**Homeobox-DDT domain protein RLT1 (RLT1), Arabidopsis thaliana [F4HY56]**

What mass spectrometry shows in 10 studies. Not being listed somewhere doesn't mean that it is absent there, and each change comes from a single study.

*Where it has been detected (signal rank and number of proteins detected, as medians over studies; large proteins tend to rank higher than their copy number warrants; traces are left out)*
  root — no. 3500 of 6600 (3 studies, 1000 to 5000)
  whole plant — no. 7000 of 10000 (1 study)

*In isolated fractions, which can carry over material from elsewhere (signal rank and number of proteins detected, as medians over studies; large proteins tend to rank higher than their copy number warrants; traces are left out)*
  leaf nuclei, nuclear extract — no. 460 of 1600 (1 study)

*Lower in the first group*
  nitrogen starvation vs control with nitrogen, in atg5 knockout, in Arabidopsis thaliana plants: 1.6-fold (n=4)

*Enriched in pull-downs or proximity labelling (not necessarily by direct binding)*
  TRB1-GFP pull-down vs EDS1-GFP background control, in anti-GFP pull-downs from nuclei-enriched extracts of leaves of transgenic Arabidopsis thaliana plants: 4.6-fold (n=3)
  TRB3-GFP pull-down vs EDS1-GFP background control, in anti-GFP pull-downs from nuclei-enriched extracts of leaves of transgenic Arabidopsis thaliana plants: 2.9-fold (n=3)
  ACINUS-TurboID vs TurboID-YFP control, in streptavidin pull-downs from 10-day-old Arabidopsis thaliana seedlings: 3.2-fold (n=3)
  ACINUSΔRSB-TurboID vs TurboID-YFP control, in streptavidin pull-downs from 10-day-old Arabidopsis thaliana seedlings: 2.3-fold (n=3)
  PININ-TurboID vs TurboID-YFP control, in streptavidin pull-downs from 10-day-old Arabidopsis thaliana seedlings: 35-fold (n=3)
  SR45-TurboID vs TurboID-YFP control, in streptavidin pull-downs from 10-day-old Arabidopsis thaliana seedlings: 4-fold (n=3)
  histone H2B-TurboID pull-down vs nuclear TurboID-YFP control, in biotin-labelled streptavidin pull-downs from transgenic Arabidopsis thaliana seedlings expressing nuclear TurboID-YFP: 2.4-fold (n=3)
  AP1 pull-down vs YFP alone, in GFP-trap pull-downs from nuclei of Arabidopsis thaliana shoot tissue: 6-fold (n=3)
  CHR4 pull-down vs YFP alone, in GFP-trap pull-downs from nuclei of Arabidopsis thaliana shoot tissue: 44-fold (n=3)